**Clvs1 – Clavesin-1, Rattus norvegicus [A6JFQ6]**

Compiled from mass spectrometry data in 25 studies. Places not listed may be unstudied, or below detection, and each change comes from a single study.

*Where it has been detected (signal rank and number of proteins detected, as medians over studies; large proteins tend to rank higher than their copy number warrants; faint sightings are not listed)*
spinal cord | rank 840 of 6700 (2 studies, 810 to 870)
medial prefrontal cortex | rank 1500 of 4500 (1 study)
nucleus accumbens | rank 1800 of 5900 (2 studies, 1600 to 2100)
lateral septum | rank 1600 of 3800 (1 study)
cerebral cortex | rank 1800 of 3900 (1 study)
cerebellum molecular layer | rank 2100 of 5100 (1 study)
brain | rank 2300 of 5500 (2 studies, 2000 to 2600)
INS-1E cells | rank 3200 of 10000 (1 study)
frontal cortex | rank 2600 of 5800 (2 studies, 2000 to 3200)
medial amygdala | rank 2300 of 4500 (1 study)
cortical neurons | rank 2100 of 3300 (2 studies, 1200 to 3000)
hippocampus | rank 2700 of 5200 (6 studies, 1600 to 3000)
cerebellar white matter | rank 2700 of 4900 (1 study)
trigeminal ganglion | rank 2800 of 4800 (1 study)
neurointermediate lobe of pituitary | rank 4900 of 7400 (2 studies, 4700 to 5000)

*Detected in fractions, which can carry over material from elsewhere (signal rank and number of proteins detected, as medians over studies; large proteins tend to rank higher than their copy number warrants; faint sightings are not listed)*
brain, synaptic vesicles | rank 350 of 3200 (1 study)
INS-1E cells, cytoplasm | rank 1900 of 6800 (1 study)

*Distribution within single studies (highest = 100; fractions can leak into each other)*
fractions of INS-1E cells: cytoplasm 100, whole 46, membranes 20, nucleus 8

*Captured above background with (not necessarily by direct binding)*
wild-type 14-3-3 pull-down vs K49E mutant 14-3-3 pull-down, both with vehicle — GST-14-3-3 epsilon pull-downs from cortical neuron lysate of embryonic rats — quantified only in WT vehicle (n=3)

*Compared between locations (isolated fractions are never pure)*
cytoplasm vs total lysate — Rattus norvegicus INS-1E cells — 1.5× higher (n=3)
membrane fraction vs total lysate — Rattus norvegicus INS-1E cells — 2.8× lower (n=3)
nucleus vs total lysate — Rattus norvegicus INS-1E cells — 6× lower (n=3)